# Os02g0591700 – 60S ribosomal protein L6 in Oryza sativa [Q6YY64]

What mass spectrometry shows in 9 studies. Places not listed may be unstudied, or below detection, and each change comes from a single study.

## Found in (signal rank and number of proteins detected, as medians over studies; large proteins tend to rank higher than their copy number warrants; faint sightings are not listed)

• seed	rank 74 of 6000 (1 study)
• cultured cells	rank 57 of 1900 (1 study)
• seedling	rank 150 of 4200 (1 study)
• shoot	rank 220 of 4300 (1 study)
• shoot (Oryza sativa with Rhizoctonia solani)	rank 220 of 4300 (1 study)
• leaf	rank 380 of 7500 (5 studies, 180 to 1600)

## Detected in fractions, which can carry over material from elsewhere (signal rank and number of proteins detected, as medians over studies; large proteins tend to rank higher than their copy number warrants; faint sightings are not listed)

• shoot, extracellular vesicles	rank 200 of 3900 (1 study)
• shoot, extracellular vesicles (Oryza sativa with Rhizoctonia solani)	rank 250 of 3300 (1 study)
• mature grain, starch granules	rank 250 of 1200 (1 study)

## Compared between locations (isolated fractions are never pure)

• seed vs leaf [Oryza sativa]: 7.1x higher (n=3)